## Spats2 (Spermatogenesis associated, serine-rich 2), Rattus norvegicus [F1LX68]

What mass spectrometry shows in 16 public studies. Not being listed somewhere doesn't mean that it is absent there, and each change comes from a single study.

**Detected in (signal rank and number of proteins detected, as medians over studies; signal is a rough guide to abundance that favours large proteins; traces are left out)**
* spermatids; #900 of 4200 (1 study)
* spermatocytes; #1200 of 4300 (1 study)
* testis; #1700 of 5600 (1 study)
* primitive heart tube; #2100 of 7100 (1 study)
* heart primordium; #2100 of 7200 (1 study)
* NR8383 cells; #2300 of 6000 (1 study)
* R28 cells; #2000 of 4200 (1 study)
* INS-1E cells; #3900 of 10000 (1 study)
* frontal cortex; #3300 of 6700 (1 study)
* INS-1 cells; #3100 of 5000 (1 study)
* hippocampus; #3700 of 6700 (2 studies, 3000 to 4300)
* Sertoli cells; #3000 of 4400 (1 study)
* nucleus accumbens; #3100 of 4600 (1 study)
* kidney; #3300 of 5100 (1 study)
* spinal cord; #4300 of 7100 (1 study)
* bone marrow mesenchymal stromal cells; #5000 of 7300 (1 study)

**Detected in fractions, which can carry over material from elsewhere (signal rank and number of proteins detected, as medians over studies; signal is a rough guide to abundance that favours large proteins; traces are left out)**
* INS-1E cells, membranes; #2000 of 9300 (1 study)

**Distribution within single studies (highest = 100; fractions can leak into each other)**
* testis 100, kidney 35, lung 27
* fractions of INS-1E cells: membranes 100, nucleus 43, whole 41, cytoplasm 10

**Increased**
* membrane-enriched fraction of rat L6 myoblast cell line differentiated into myotubes | 3 days of differentiation vs undifferentiated myoblasts | 1.4x (n=3)
* membrane-enriched fraction of rat L6 myoblast cell line differentiated into myotubes | 7-day myotubes vs undifferentiated myoblasts | 1.4x (n=3)
* neonatal rat ventricular myocytes in culture | Tbx18 transduction vs GFP transduction | 1.4x (n=5)

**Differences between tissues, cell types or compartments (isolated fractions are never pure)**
* Rattus norvegicus INS-1E cells | cytoplasm vs total lysate | 5x lower (n=3)
* Rattus norvegicus INS-1E cells | membrane fraction vs total lysate | 2x higher (n=3)
* Rattus norvegicus | testis vs kidney | 2.9x higher (n=4)

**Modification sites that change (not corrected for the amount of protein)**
* S176 phosphorylation (F1LX68): rat cardiac cells in an in vitro model of myocardial hypertrophy and fibrosis | myocardial hypertrophy and fibrosis model vs control | 1.6x lower (n=3)
* S189 phosphorylation (F1LX68): differentiated rat L6 myotubes | aripiprazole vs untreated | quantified only in aripiprazole (n=4)